## Proximity biotinylation around PhIL1 in Plasmodium falciparum schizonts: acetonitrile eluate of streptavidin beads, tagged versus untagged parasites

PhIL1 is a Plasmodium inner membrane complex protein; here it was fused to the promiscuous biotin ligase BirA and GFP so that neighbouring proteins become biotinylated. Tagged and untagged 3D7 blood-stage parasites were grown to late schizogony and given extra biotin for 8 hours, together with the PKG inhibitor compound 2, which blocks egress. After streptavidin capture and on-bead digestion, peptides left on the beads, which are enriched for biotin-tagged peptides, were eluted with acetonitrile and trifluoroacetic acid and compared by isobaric tagging.

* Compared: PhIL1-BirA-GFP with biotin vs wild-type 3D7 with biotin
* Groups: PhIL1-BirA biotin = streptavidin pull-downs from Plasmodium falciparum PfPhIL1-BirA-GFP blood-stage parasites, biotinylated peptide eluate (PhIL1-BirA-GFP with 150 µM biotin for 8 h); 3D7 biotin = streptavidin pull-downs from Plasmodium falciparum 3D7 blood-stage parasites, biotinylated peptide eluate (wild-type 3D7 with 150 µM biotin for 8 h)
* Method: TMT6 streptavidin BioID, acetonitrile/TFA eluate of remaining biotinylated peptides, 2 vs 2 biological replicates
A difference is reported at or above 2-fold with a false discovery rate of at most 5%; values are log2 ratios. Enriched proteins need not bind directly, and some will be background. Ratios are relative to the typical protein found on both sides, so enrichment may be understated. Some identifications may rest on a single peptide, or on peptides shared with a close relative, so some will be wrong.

Of 250 proteins compared, 56 were enriched.

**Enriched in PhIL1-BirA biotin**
Rhoptry protein (PF3D7_1229300) [Q8I5C6]: +5.1, 2/2 agree; Uncharacterized protein (PF3D7_0822900) [Q8IB63]: +5.0, 2/2 agree; RING zinc finger protein, putative (PF3D7_0415800) [Q8I1S9]: +5.0, 2/2 agree; Tyrosine kinase-like protein, putative (PF3D7_0623800) [C6KT74]: +4.8, 2/2 agree; Photosensitized INA-labeled protein PHIL1,putative (PF3D7_0109000) [Q8I253]: +4.3, 2/2 agree; Basal complex protein BCP1 (PF3D7_1436200) [Q8ILA2]: +4.2, 2/2 agree; Uncharacterized protein (PF3D7_0308300) [O77324]: +3.9, 2/2 agree; Repetitive organellar protein (ROPE) [O96133]: +3.9, 2/2 agree; Eukaryotic translation initiation factor subunit eIF2A, putative (PF3D7_1019000) [Q8IJL2]: +3.9, 2/2 agree; Inner membrane complex protein 1g, putative (PF3D7_0525800) [Q8I3K7]: +3.8, 2/2 agree; Myosin E, putative (PF3D7_0613900) [C6KSY1]: +3.7, 2/2 agree; Uncharacterized protein (PF3D7_0508900) [Q8I414]: +3.7, 2/2 agree; Uncharacterized protein (PF3D7_1014900) [Q8IJP6]: +3.6, 2/2 agree; Glideosome associated protein with multiple membrane spans 3 (PF3D7_1406800) [Q8IM26]: +3.6, 2/2 agree; Metacaspase-2 (MCA2) [Q8IL84]: +3.5, 2/2 agree; Uncharacterized protein (PF3D7_1318700) [Q8IEC9]: +3.5, 2/2 agree; V-type K+-independent H+-translocating inorganic pyrophosphatase (PF3D7_1235200) [Q8I570]: +3.4, 2/2 agree; Inner membrane complex protein 1c, putative (PF3D7_1003600) [Q8IK01]: +3.1, 2/2 agree; Uncharacterized protein (PF3D7_1327300) [Q8IE35]: +3.0, 2/2 agree; Methyltransferase, putative (PF3D7_1455200) [A0A144A2R4]: +3.0, 2/2 agree; VPS13 domain-containing protein, putative (PF3D7_1346400) [C0H5H6]: +3.0, 2/2 agree; Serine/threonine-protein phosphatase (PF3D7_1018200) [C6S3C9]: +2.9, 2/2 agree; Uncharacterized protein (PF3D7_1227700) [Q8I5E1]: +2.7, 2/2 agree; Protein CINCH (PF3D7_0407800) [Q9U0K8]: +2.7, 2/2 agree; Inositol-polyphosphate 5-phosphatase, putative (PF3D7_1354200) [Q8IDF9]: +2.7, 2/2 agree; Uncharacterized protein (PF3D7_1129300) [Q8II70]: +2.6, 2/2 agree; Uncharacterized protein (PF3D7_1352400) [C0H5I2]: +2.6, 2/2 agree; HAD superfamily protein, putative (PF3D7_0303200) [O77317]: +2.6, 2/2 agree.
Uncharacterized protein (PF3D7_1312800) [Q8IEJ4]: +2.5, 2/2 agree; DNA/RNA-binding protein ALBA1 (ALBA1) [Q8IAX8]: +2.4, 2/2 agree; Glideosome associated protein with multiple membrane spans 1 (PF3D7_1323700) [Q8IE80]: +2.4, 2/2 agree; Rhoptry-associated leucine zipper-like protein 1 (PF3D7_0722200) [Q8IBN1]: +2.4, 2/2 agree; Uncharacterized protein (PF3D7_1442400) [Q8IL47]: +2.3, 2/2 agree; Inner membrane complex protein (PF3D7_1345600) [Q8IDP0]: +2.3, 2/2 agree; Protein phosphatase PPM2 (PF3D7_1138500) [Q8IHY0]: +2.3, 2/2 agree; Uncharacterized protein (PF3D7_1036900) [A0A143ZYL5]: +2.2, 2/2 agree; Dynamin-like protein (PF3D7_1145400) [Q8IHR4]: +2.2, 2/2 agree; GTP cyclohydrolase I (PF3D7_1224000) [Q8I5H7]: +2.1, 2/2 agree; Clathrin adaptor domain-containing protein, putative (PF3D7_1246300) [Q8I4W9]: +2.1, 2/2 agree; cAMP-dependent protein kinase regulatory subunit (PF3D7_1223100) [Q7KQK0]: +2.1, 2/2 agree; Inner membrane complex sub-compartment protein 3 (PF3D7_1460600) [Q8IKM6]: +2.0, 2/2 agree; Guanine nucleotide-exchange factor SEC12 (PF3D7_1116400) [Q8IIK2]: +2.0, 2/2 agree; Coronin (PF3D7_1251200) [Q8I4S2]: +1.8, 2/2 agree; 40S ribosomal protein S11, putative (PF3D7_0317600) [O77381]: +1.7, 2/2 agree; Signal peptide peptidase (PF3D7_1457000) [Q8IKQ9]: +1.7, 2/2 agree; Inner membrane complex protein 1f, putative (PF3D7_1351700) [Q8IDI3]: +1.6, 2/2 agree; Ring-infected erythrocyte surface antigen (PF3D7_0102200) [Q8I0U6]: +1.6, 2/2 agree; Peptidase, putative (PF3D7_0321500) [O97289]: +1.6, 2/2 agree; ADP-ribosylation factor 1 (ARF1) [Q7KQL3]: +1.5, 2/2 agree; Ribosomal protein L15 (PF3D7_0415900) [C0H4A6]: +1.5, 2/2 agree; Glideosome-associated protein 45 (GAP45) [Q8I5I8]: +1.4, 2/2 agree; CLASP domain-containing protein, putative (PF3D7_1449100) [Q8IKY3]: +1.4, 2/2 agree; Glideosome-associated protein 50 (GAP50) [Q8I2X3]: +1.2, 2/2 agree; Heat shock protein 70 (PF3D7_0818900) [Q8IB24]: +1.1, 2/2 agree; T-complex protein 1 subunit theta (PF3D7_0214000) [O96220]: +1.0, 2/2 agree; eIF3h C-terminal domain-containing protein (PF3D7_1419700) [Q8ILQ3]: +1.0, 2/2 agree.

Besides the bait, the enriched proteins include inner membrane complex and basal complex components such as IMC1g, IMC1c, GAPM3, BCP1 and CINCH, consistent with PhIL1 sitting at the pellicle and the parasite's basal end. Many hits are uncharacterized proteins, which makes this a candidate list of new pellicle-associated proteins rather than confirmed interactors.